== I79_026139 (SWI/SNF-related matrix-associated actin-dependent regulator chromatin subfamily E member 1) in Cricetulus griseus ==

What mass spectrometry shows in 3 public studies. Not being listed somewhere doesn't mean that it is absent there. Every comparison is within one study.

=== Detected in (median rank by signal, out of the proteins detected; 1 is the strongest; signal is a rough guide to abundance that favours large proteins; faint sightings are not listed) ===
- CHO-K1 cells [rank 1900 of 4400 (3 studies, 770 to 3000)]
- CHO-K1GS cells [rank 2700 of 4700 (1 study)]

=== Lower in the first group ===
- stationary phase (168 h) vs exponential growth phase (96 h), in non-antibody-producing CHO-K1GS cells grown in shake-flask culture: 1.6-fold (n=4)